# rps3, DNA-(apurinic or apyrimidinic site) lyase, Xenopus tropicalis

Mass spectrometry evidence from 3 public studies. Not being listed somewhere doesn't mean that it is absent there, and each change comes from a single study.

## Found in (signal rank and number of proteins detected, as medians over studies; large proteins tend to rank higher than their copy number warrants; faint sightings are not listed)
- embryo | no. 60 of 1900 (1 study)
- toe tip with claw | no. 120 of 2100 (1 study)
- back skin | no. 400 of 2100 (1 study)
- toe tip | no. 450 of 2300 (1 study)

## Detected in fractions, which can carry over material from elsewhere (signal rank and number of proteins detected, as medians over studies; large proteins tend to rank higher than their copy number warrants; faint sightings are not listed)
- skin, stratum corneum | no. 260 of 1200 (1 study)

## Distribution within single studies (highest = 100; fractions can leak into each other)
- toe tip with claw 100, back skin 26, toe tip 21

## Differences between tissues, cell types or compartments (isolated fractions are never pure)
- clawed inner toe tips vs back skin [Xenopus tropicalis]: 3.8× higher (n=3)